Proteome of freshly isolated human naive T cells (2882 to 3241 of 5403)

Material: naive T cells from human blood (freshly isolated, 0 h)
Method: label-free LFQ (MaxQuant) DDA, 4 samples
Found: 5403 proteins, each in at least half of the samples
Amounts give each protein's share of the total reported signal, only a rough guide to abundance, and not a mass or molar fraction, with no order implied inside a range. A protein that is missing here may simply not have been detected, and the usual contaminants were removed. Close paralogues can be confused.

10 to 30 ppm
AAAS Aladin [Q9NRG9]
AATF Protein AATF [Q9NY61]
ABCB7 Iron-sulfur clusters transporter ABCB7, mitochondrial [O75027]
ABT1 Activator of basal transcription 1 [Q9ULW3]
ACTR10 Actin-related protein 10 [Q9NZ32]
ADISSP Adipose-secreted signaling protein [Q9GZN8]
AFG2A ATPase family gene 2 protein homolog A [Q8NB90]
AGMAT Guanidino acid hydrolase, mitochondrial [Q9BSE5]
AGT Angiotensinogen [P01019]
AIDA Axin interactor, dorsalization-associated protein [Q96BJ3]
AKAP17A A-kinase anchor protein 17A [Q02040]
AKAP8L A-kinase anchor protein 8-like [Q9ULX6]
AP1G2 AP-1 complex subunit gamma-like 2 [O75843]
AP3S1 AP-3 complex subunit sigma-1 [Q92572]
APAF1 Apoptotic protease-activating factor 1 [O14727]
APBB1 Amyloid beta precursor protein binding family B member 1 [O00213]
APOD Apolipoprotein D [P05090]
ARFGAP1 ADP-ribosylation factor GTPase-activating protein 1 [Q8N6T3]
ARID2 AT-rich interactive domain-containing protein 2 [Q68CP9]
ARID4A AT-rich interactive domain-containing protein 4A [P29374]
ARL1 ADP-ribosylation factor-like protein 1 [P40616]
ARL3 ADP-ribosylation factor-like protein 3 [P36405]
ARMC1 Armadillo repeat-containing protein 1 [Q9NVT9]
ARMC10 Armadillo repeat-containing protein 10 [Q8N2F6]
ARPP19 cAMP-regulated phosphoprotein 19 [P56211]
ARSA Arylsulfatase A [P15289]
ASAH1 Acid ceramidase [Q13510]
ATF2 Cyclic AMP-dependent transcription factor ATF-2 [P15336]
ATP6V1C1 V-type proton ATPase subunit C 1 [P21283]
ATXN3 Ataxin-3 [P54252]
BAG2 BAG family molecular chaperone regulator 2 [O95816]
BDH2 Dehydrogenase/reductase SDR family member 6 [Q9BUT1]
BIRC6 Dual E2 ubiquitin-conjugating enzyme/E3 ubiquitin-protein ligase BIRC6 [Q9NR09]
BLOC1S2 Biogenesis of lysosome-related organelles complex 1 subunit 2 [Q6QNY1]
BLOC1S3 Biogenesis of lysosome-related organelles complex 1 subunit 3 [Q6QNY0]
BLOC1S4 Biogenesis of lysosome-related organelles complex 1 subunit 4 [Q9NUP1]
BLOC1S5 Biogenesis of lysosome-related organelles complex 1 subunit 5 [Q8TDH9]
BORCS6 BLOC-1-related complex subunit 6 [Q96GS4]
BPHL Serine hydrolase BPHL [Q86WA6]
BTAF1 TATA-binding protein-associated factor 172 [O14981]
BUD23 18S rRNA (guanine-N(7))-methyltransferase [O43709]
C1S Complement C1s subcomponent [P09871]
CA5B Carbonic anhydrase 5B, mitochondrial [Q9Y2D0]
CALU Calumenin [O43852]
CCDC6 Coiled-coil domain-containing protein 6 [Q16204]
CCDC86 Coiled-coil domain-containing protein 86 [Q9H6F5]
CCNK Cyclin-K [O75909]
CD27 CD27 antigen [P26842]
CD5L CD5 antigen-like [O43866]
CDC42SE2 CDC42 small effector protein 2 [Q9NRR3]
CDK9 Cyclin-dependent kinase 9 [P50750]
CFDP1 Craniofacial development protein 1 [Q9UEE9]
CHCHD4 Mitochondrial intermembrane space import and assembly protein 40 [Q8N4Q1]
CHMP1A Charged multivesicular body protein 1a [Q9HD42]
CHMP5 Charged multivesicular body protein 5 [Q9NZZ3]
CIAO2B Cytosolic iron-sulfur assembly component 2B [Q9Y3D0]
CIAO3 Cytosolic iron-sulfur assembly component 3 [Q9H6Q4]
CLNS1A Methylosome subunit pICln [P54105]
CNOT10 CCR4-NOT transcription complex subunit 10 [Q9H9A5]
CNOT6L CCR4-NOT transcription complex subunit 6-like [Q96LI5]
CNOT7 CCR4-NOT transcription complex subunit 7 [Q9UIV1]
COMMD10 COMM domain-containing protein 10 [Q9Y6G5]
COMMD5 COMM domain-containing protein 5 [Q9GZQ3]
COX17 Cytochrome c oxidase copper chaperone [Q14061]
COX20 Cytochrome c oxidase assembly protein COX20, mitochondrial [Q5RI15]
COX7A2L Cytochrome c oxidase subunit 7A2-like, mitochondrial [O14548]
CPB2 Carboxypeptidase B2 [Q96IY4]
CPPED1 Serine/threonine-protein phosphatase CPPED1 [Q9BRF8]
CPSF4 Cleavage and polyadenylation specificity factor subunit 4 [O95639]
CRBN Protein cereblon [Q96SW2]
CSNK1A1 Casein kinase I isoform alpha [P48729]
CTSA Lysosomal protective protein [P10619]
CTSH Pro-cathepsin H [P09668]
CYB5A Cytochrome b5 [P00167]
DAP Death-associated protein 1 [P51397]
DAXX Death domain-associated protein 6 [Q9UER7]
DDX49 Probable ATP-dependent RNA helicase DDX49 [Q9Y6V7]
DHX16 Pre-mRNA-splicing factor ATP-dependent RNA helicase DHX16 [O60231]
DNAJC11 DnaJ homolog subfamily C member 11 [Q9NVH1]
DNAJC17 DnaJ homolog subfamily C member 17 [Q9NVM6]
DUS3L tRNA-dihydrouridine(47) synthase [NAD(P)(+)]-like [Q96G46]
EFR3A Protein EFR3 homolog A [Q14156]
EIF1AD Probable RNA-binding protein EIF1AD [Q8N9N8]
EIF2B2 Translation initiation factor eIF2B subunit beta [P49770]
EIF2D Eukaryotic translation initiation factor 2D [P41214]
EIF4E3 Eukaryotic translation initiation factor 4E type 3 [Q8N5X7]
EIF4EBP2 Eukaryotic translation initiation factor 4E-binding protein 2 [Q13542]
ELP2 Elongator complex protein 2 [Q6IA86]
ERGIC1 Endoplasmic reticulum-Golgi intermediate compartment protein 1 [Q969X5]
ERI3 ERI1 exoribonuclease 3 [O43414]
ERMP1 Endoplasmic reticulum metallopeptidase 1 [Q7Z2K6]
EXOC1 Exocyst complex component 1 [Q9NV70]
F5 Coagulation factor V [P12259]
F9 Coagulation factor IX [P00740]
FAF1 FAS-associated factor 1 [Q9UNN5]
FAHD2A Oxaloacetate tautomerase FAHD2A, mitochondrial [Q96GK7]
FAM98A Protein FAM98A [Q8NCA5]
FBLN1 Fibulin-1 [P23142]
FBXO2 F-box only protein 2 [Q9UK22]
FBXO7 F-box only protein 7 [Q9Y3I1]
FCF1 rRNA-processing protein FCF1 homolog [Q9Y324]
FCSK L-fucose kinase [Q8N0W3]
FGFR1OP2 FGFR1 oncogene partner 2 [Q9NVK5]
FOXO1 Forkhead box protein O1 [Q12778]
GALK2 N-acetylgalactosamine kinase [Q01415]
GBP5 Guanylate-binding protein 5 [Q96PP8]
GDPGP1 GDP-D-glucose phosphorylase 1 [Q6ZNW5]
GLRX5 Glutaredoxin-related protein 5, mitochondrial [Q86SX6]
GMFB Glia maturation factor beta [P60983]
GNE Bifunctional UDP-N-acetylglucosamine 2-epimerase/N-acetylmannosamine kinase [Q9Y223]
GNPNAT1 Glucosamine 6-phosphate N-acetyltransferase [Q96EK6]
GOLGA2 Golgin subfamily A member 2 [Q08379]
GON7 EKC/KEOPS complex subunit GON7 [Q9BXV9]
GPALPP1 GPALPP motifs-containing protein 1 [Q8IXQ4]
GPKOW G-patch domain and KOW motifs-containing protein [Q92917]
GPN1 GPN-loop GTPase 1 [Q9HCN4]
GTF2F2 General transcription factor IIF subunit 2 [P13984]
GTF3C4 General transcription factor 3C polypeptide 4 [Q9UKN8]
HABP2 Factor VII-activating protease [Q14520]
HARS2 Histidine--tRNA ligase, mitochondrial [P49590]
HDAC3 Histone deacetylase 3 [O15379]
HDAC7 Histone deacetylase 7 [Q8WUI4]
HDGFL3 Hepatoma-derived growth factor-related protein 3 [Q9Y3E1]
HECTD3 E3 ubiquitin-protein ligase HECTD3 [Q5T447]
HEXA Beta-hexosaminidase subunit alpha [P06865]
HGH1 Protein HGH1 homolog [Q9BTY7]
HIRIP3 HIRA-interacting protein 3 [Q9BW71]
HLA-E HLA class I histocompatibility antigen, alpha chain E [P13747]
HOOK1 Protein Hook homolog 1 [Q9UJC3]
HSD17B11 Estradiol 17-beta-dehydrogenase 11 [Q8NBQ5]
IDNK Probable gluconokinase [Q5T6J7]
IFIT3 Interferon-induced protein with tetratricopeptide repeats 3 [O14879]
IGHV3OR16-9 Immunoglobulin heavy variable 3/OR16-9 (non-functional) [A0A0B4J2B5]
IGKV3-20 Immunoglobulin kappa variable 3-20 [P01619]
IMP3 U3 small nucleolar ribonucleoprotein protein IMP3 [Q9NV31]
INTS5 Integrator complex subunit 5 [Q6P9B9]
IRF2BP1 Interferon regulatory factor 2-binding protein 1 [Q8IU81]
IRF2BPL Probable E3 ubiquitin-protein ligase IRF2BPL [Q9H1B7]
ISCA2 Iron-sulfur cluster assembly 2 homolog, mitochondrial [Q86U28]
ISCU Iron-sulfur cluster assembly enzyme ISCU [Q9H1K1]
ITCH E3 ubiquitin-protein ligase Itchy homolog [Q96J02]
ITGA4 Integrin alpha-4 [P13612]
ITGB1 Integrin beta-1 [P05556]
KANSL1 KAT8 regulatory NSL complex subunit 1 [Q7Z3B3]
KIAA1143 Uncharacterized protein KIAA1143 [Q96AT1]
KMT2A Histone-lysine N-methyltransferase 2A [Q03164]
KYAT1 Kynurenine--oxoglutarate transaminase 1 [Q16773]
LAMTOR2 Ragulator complex protein LAMTOR2 [Q9Y2Q5]
LBH Protein LBH [B5MBX5]
LCLAT1 Lysocardiolipin acyltransferase 1 [Q6UWP7]
LENG8 Leukocyte receptor cluster member 8 [Q96PV6]
LEO1 RNA polymerase-associated protein LEO1 [Q8WVC0]
LIG1 DNA ligase 1 [P18858]
LIMA1 LIM domain and actin-binding protein 1 [Q9UHB6]
LIN7C Protein lin-7 homolog C [Q9NUP9]
LLPH Protein LLP homolog [Q9BRT6]
LMO7 LIM domain only protein 7 [Q8WWI1]
LSM5 U6 snRNA-associated Sm-like protein LSm5 [Q9Y4Y9]
LSS Lanosterol synthase [P48449]
LYSMD2 LysM and putative peptidoglycan-binding domain-containing protein 2 [Q8IV50]
M6PR Cation-dependent mannose-6-phosphate receptor [P20645]
MAGED2 Melanoma-associated antigen D2 [Q9UNF1]
MAGT1 Dolichyl-diphosphooligosaccharide--protein glycosyltransferase subunit MAGT1 [Q9H0U3]
MALT1 Mucosa-associated lymphoid tissue lymphoma translocation protein 1 [Q9UDY8]
MAU2 MAU2 chromatid cohesion factor homolog [Q9Y6X3]
MBP Myelin basic protein [P02686]
MCM3 DNA replication licensing factor MCM3 [P25205]
MCM6 DNA replication licensing factor MCM6 [Q14566]
METTL13 eEF1A lysine and N-terminal methyltransferase [Q8N6R0]
METTL14 N(6)-adenosine-methyltransferase non-catalytic subunit METTL14 [Q9HCE5]
METTL26 Methyltransferase-like 26 [Q96S19]
MFF Mitochondrial fission factor [Q9GZY8]
MIA2 Melanoma inhibitory activity protein 2 [Q96PC5]
MIDEAS Mitotic deacetylase-associated SANT domain protein [Q6PJG2]
MMTAG2 Multiple myeloma tumor-associated protein 2 [Q9BU76]
MPHOSPH8 M-phase phosphoprotein 8 [Q99549]
MPP7 MAGUK p55 subfamily member 7 [Q5T2T1]
MRPL13 Large ribosomal subunit protein uL13m [Q9BYD1]
MRPL19 Large ribosomal subunit protein bL19m [P49406]
MRPL22 Large ribosomal subunit protein uL22m [Q9NWU5]
MRPL27 Large ribosomal subunit protein bL27m [Q9P0M9]
MRPL38 Large ribosomal subunit protein mL38 [Q96DV4]
MRPL44 Large ribosomal subunit protein mL44 [Q9H9J2]
MRPL45 Large ribosomal subunit protein mL45 [Q9BRJ2]
MRPL49 Large ribosomal subunit protein mL49 [Q13405]
MRPL58 Large ribosomal subunit protein mL62 [Q14197]
MRPL9 Large ribosomal subunit protein bL9m [Q9BYD2]
MRPS22 Small ribosomal subunit protein mS22 [P82650]
MRPS25 Small ribosomal subunit protein mS25 [P82663]
MRPS7 Small ribosomal subunit protein uS7m [Q9Y2R9]
MTA3 Metastasis-associated protein MTA3 [Q9BTC8]
MTHFS 5-formyltetrahydrofolate cyclo-ligase [P49914]
MTX1 Metaxin-1 [Q13505]
MVD Diphosphomevalonate decarboxylase [P53602]
MYD88 Myeloid differentiation primary response protein MyD88 [Q99836]
NAA16 N-alpha-acetyltransferase 16, NatA auxiliary subunit [Q6N069]
NAA25 N-alpha-acetyltransferase 25, NatB auxiliary subunit [Q14CX7]
NAGA Alpha-N-acetylgalactosaminidase [P17050]
NAPG Gamma-soluble NSF attachment protein [Q99747]
NCBP3 Nuclear cap-binding protein subunit 3 [Q53F19]
NCLN BOS complex subunit NCLN [Q969V3]
NDUFA3 NADH dehydrogenase [ubiquinone] 1 alpha subcomplex subunit 3 [O95167]
NFKBIA NF-kappa-B inhibitor alpha [P25963]
NGDN Neuroguidin [Q8NEJ9]
NHSL2 NHS-like protein 2 [Q5HYW2]
NME3 Nucleoside diphosphate kinase 3 [Q13232]
NMRK1 Nicotinamide riboside kinase 1 [Q9NWW6]
NOL10 Nucleolar protein 10 [Q9BSC4]
NOL7 U3 small nucleolar RNA-associated protein NOL7 [Q9UMY1]
NOP16 Nucleolar protein 16 [Q9Y3C1]
NR2C2AP Nuclear receptor 2C2-associated protein [Q86WQ0]
NSD3 Histone-lysine N-methyltransferase NSD3 [Q9BZ95]
NUCB1 Nucleobindin-1 [Q02818]
OAT Ornithine aminotransferase, mitochondrial [P04181]
ORC3 Origin recognition complex subunit 3 [Q9UBD5]
ORM1 Alpha-1-acid glycoprotein 1 [P02763]
PAAF1 Proteasomal ATPase-associated factor 1 [Q9BRP4]
PAIP1 Polyadenylate-binding protein-interacting protein 1 [Q9H074]
PANK2 Pantothenate kinase 2, mitochondrial [Q9BZ23]
PARP12 Protein mono-ADP-ribosyltransferase PARP12 [Q9H0J9]
PAXBP1 PAX3- and PAX7-binding protein 1 [Q9Y5B6]
PCBP3 Poly(rC)-binding protein 3 [P57721]
PEA15 Astrocytic phosphoprotein PEA-15 [Q15121]
PGGT1B Geranylgeranyl transferase type-1 subunit beta [P53609]
PHF14 PHD finger protein 14 [O94880]
PHF2 Lysine-specific demethylase PHF2 [O75151]
PICALM Phosphatidylinositol-binding clathrin assembly protein [Q13492]
PIH1D1 PIH1 domain-containing protein 1 [Q9NWS0]
PIP4P1 Type 1 phosphatidylinositol 4,5-bisphosphate 4-phosphatase [Q86T03]
PITPNM1 Membrane-associated phosphatidylinositol transfer protein 1 [O00562]
POGLUT3 Protein O-glucosyltransferase 3 [Q7Z4H8]
POLR3A DNA-directed RNA polymerase III subunit RPC1 [O14802]
PPAN Suppressor of SWI4 1 homolog [Q9NQ55]
PPBP Platelet basic protein [P02775]
PPHLN1 Periphilin-1 [Q8NEY8]
PPIF Peptidyl-prolyl cis-trans isomerase F, mitochondrial [P30405]
PPP1R11 E3 ubiquitin-protein ligase PPP1R11 [O60927]
PPP1R12C Protein phosphatase 1 regulatory subunit 12C [Q9BZL4]
PPP1R9B Neurabin-2 [Q96SB3]
PPP2R2D Serine/threonine-protein phosphatase 2A 55 kDa regulatory subunit B delta isoform [Q66LE6]
PPP2R5A Serine/threonine-protein phosphatase 2A 56 kDa regulatory subunit alpha isoform [Q15172]
PRCC Proline-rich protein PRCC [Q92733]
PRDX4 Peroxiredoxin-4 [Q13162]
PRKAR1B cAMP-dependent protein kinase type I-beta regulatory subunit [P31321]
PSMB7 Proteasome subunit beta type-7 [Q99436]
PTPN2 Tyrosine-protein phosphatase non-receptor type 2 [P17706]
PUM1 Pumilio homolog 1 [Q14671]
PUM2 Pumilio homolog 2 [Q8TB72]
PYCR2 Pyrroline-5-carboxylate reductase 2 [Q96C36]
QTRT1 Queuine tRNA-ribosyltransferase catalytic subunit 1 [Q9BXR0]
RABGAP1 Rab GTPase-activating protein 1 [Q9Y3P9]
RALGAPB Ral GTPase-activating protein subunit beta [Q86X10]
RAP2B Ras-related protein Rap-2b [P61225]
RBL2 Retinoblastoma-like protein 2 [Q08999]
RBM19 Probable RNA-binding protein 19 [Q9Y4C8]
RBM33 RNA-binding protein 33 [Q96EV2]
RBM34 RNA-binding protein 34 [P42696]
RBM38/RBM24 RNA-binding protein 38 [Q9H0Z9]
RBM42 RNA-binding protein 42 [Q9BTD8]
RBM6 RNA-binding protein 6 [P78332]
RBM7 RNA-binding protein 7 [J3KPD3]
RCAN3 Calcipressin-3 [Q9UKA8]
RDH13 Retinol dehydrogenase 13 [Q8NBN7]
REEP5 Receptor expression-enhancing protein 5 [Q00765]
REXO2 Oligoribonuclease, mitochondrial [Q9Y3B8]
RHEB GTP-binding protein Rheb [Q15382]
RHOF Rho-related GTP-binding protein RhoF [Q9HBH0]
RIOK1 Serine/threonine-protein kinase RIO1 [Q9BRS2]
RIOX2 Ribosomal oxygenase 2 [Q8IUF8]
RNASEH2C Ribonuclease H2 subunit C [Q8TDP1]
RNGTT mRNA-capping enzyme [O60942]
RPF1 Ribosome production factor 1 [Q9H9Y2]
RPS6KB1 Ribosomal protein S6 kinase beta-1 [P23443]
RRAGA Ras-related GTP-binding protein A [Q7L523]
RTF2 Replication termination factor 2 [Q9BY42]
S100A10 Protein S100-A10 [P60903]
SAA1 Serum amyloid A-1 protein [P0DJI8]
SAMD9L Sterile alpha motif domain-containing protein 9-like [Q8IVG5]
SAMSN1 SAM domain-containing protein SAMSN-1 [Q9NSI8]
SAP30L Histone deacetylase complex subunit SAP30L [Q9HAJ7]
SDE2 Splicing regulator SDE2 [Q6IQ49]
SDF2L1 Stromal cell-derived factor 2-like protein 1 [Q9HCN8]
SEC61B Protein transport protein Sec61 subunit beta [P60468]
SENP7 Sentrin-specific protease 7 [Q9BQF6]
SERPINA3 Alpha-1-antichymotrypsin [P01011]
SETD3 Actin-histidine N-methyltransferase [Q86TU7]
SHFL Shiftless antiviral inhibitor of ribosomal frameshifting protein [Q9NUL5]
SIRT5 NAD-dependent protein deacylase sirtuin-5, mitochondrial [Q9NXA8]
SIT1 Signaling threshold-regulating transmembrane adapter 1 [Q9Y3P8]
SLAIN1 SLAIN motif-containing protein 1 [Q8ND83]
SLAIN2 SLAIN motif-containing protein 2 [Q9P270]
SMARCA4 SWI/SNF-related matrix-associated actin-dependent regulator of chromatin subfamily A member 4 [P51532]
SMARCD1 SWI/SNF-related matrix-associated actin-dependent regulator of chromatin subfamily D member 1 [Q96GM5]
SMC5 Structural maintenance of chromosomes protein 5 [Q8IY18]
SNTB1 Beta-1-syntrophin [Q13884]
SOAT1 Sterol O-acyltransferase 1 [P35610]
SP4 Transcription factor Sp4 [Q02446]
SPAG7 Sperm-associated antigen 7 [O75391]
SREK1 Splicing regulatory glutamine/lysine-rich protein 1 [Q8WXA9]
SSR3 Translocon-associated protein subunit gamma [Q9UNL2]
STAT4 Signal transducer and activator of transcription 4 [Q14765]
STAU1 Double-stranded RNA-binding protein Staufen homolog 1 [O95793]
STXBP5 Syntaxin-binding protein 5 [Q5T5C0]
SUDS3 Sin3 histone deacetylase corepressor complex component SDS3 [Q9H7L9]
SUPT4H1 Transcription elongation factor SPT4 [P63272]
SYF2 Pre-mRNA-splicing factor SYF2 [O95926]
TACC1 Transforming acidic coiled-coil-containing protein 1 [O75410]
TAF5 Transcription initiation factor TFIID subunit 5 [Q15542]
TAMM41 Phosphatidate cytidylyltransferase, mitochondrial [Q96BW9]
TBC1D17 TBC1 domain family member 17 [Q9HA65]
TBC1D2B TBC1 domain family member 2B [Q9UPU7]
TBC1D31 TBC1 domain family member 31 [Q96DN5]
TBCD Tubulin-specific chaperone D [Q9BTW9]
TBL1X F-box-like/WD repeat-containing protein TBL1X [O60907]
TCF20 Transcription factor 20 [Q9UGU0]
TFCP2 Alpha-globin transcription factor CP2 [Q12800]
THEM6 Protein THEM6 [Q8WUY1]
TIAM1 Rho guanine nucleotide exchange factor TIAM1 [Q13009]
TM9SF2 Transmembrane 9 superfamily member 2 [Q99805]
TMA7/TMA7B Translation machinery-associated protein 7 [Q9Y2S6]
TMED2 Transmembrane emp24 domain-containing protein 2 [Q15363]
TNIP1 TNFAIP3-interacting protein 1 [Q15025]
TOMM40 Mitochondrial import receptor subunit TOM40 homolog [O96008]
TOR1A Torsin-1A [O14656]
TRIM23 E3 ubiquitin-protein ligase TRIM23 [P36406]
TRIM33 E3 ubiquitin-protein ligase TRIM33 [Q9UPN9]
TRIM38 E3 ubiquitin-protein ligase TRIM38 [O00635]
TRIM56 E3 ubiquitin-protein ligase TRIM56 [Q9BRZ2]
TRIP4 Activating signal cointegrator 1 [Q15650]
TRMT1L tRNA (guanine(27)-N(2))-dimethyltransferase [Q7Z2T5]
TTC39C Tetratricopeptide repeat protein 39C [Q8N584]
TUBGCP3 Gamma-tubulin complex component 3 [Q96CW5]
TXNDC5 Thioredoxin domain-containing protein 5 [Q8NBS9]
UBE2F NEDD8-conjugating enzyme UBE2F [Q969M7]
UBE2L6 Ubiquitin/ISG15-conjugating enzyme E2 L6 [O14933]
UBL5 Ubiquitin-like protein 5 [Q9BZL1]
UBXN6 UBX domain-containing protein 6 [Q9BZV1]
UHRF2 E3 ubiquitin-protein ligase UHRF2 [Q96PU4]
UNC119B Protein unc-119 homolog B [A6NIH7]
UPF3B Regulator of nonsense transcripts 3B [Q9BZI7]
URB1 Nucleolar pre-ribosomal-associated protein 1 [O60287]
USP19 Ubiquitin carboxyl-terminal hydrolase [E7ESU0]
UTP3 Something about silencing protein 10 [Q9NQZ2]
UTP6 U3 small nucleolar RNA-associated protein 6 homolog [Q9NYH9]
VPS26C Vacuolar protein sorting-associated protein 26C [O14972]
VPS28 Vacuolar protein sorting-associated protein 28 homolog [Q9UK41]
VPS50 Syndetin [Q96JG6]
VWA5A von Willebrand factor A domain-containing protein 5A [O00534]
WDR55 WD repeat-containing protein 55 [Q9H6Y2]
YEATS4 YEATS domain-containing protein 4 [O95619]
YTHDF1 YTH domain-containing family protein 1 [Q9BYJ9]
ZFX Zinc finger X-chromosomal protein [P17010]
ZGPAT Zinc finger CCCH-type with G patch domain-containing protein [Q8N5A5]
ZMAT2 Zinc finger matrin-type protein 2 [Q96NC0]
ZMYND11 Zinc finger MYND domain-containing protein 11 [Q15326]
ZNF24 Zinc finger protein 24 [P17028]
ZNF3 Zinc finger protein 3 [C9JK31]
ZNF512B Zinc finger protein 512B [Q96KM6]
ZNF800 Zinc finger protein 800 [Q2TB10]
ZPR1 Zinc finger protein ZPR1 [O75312]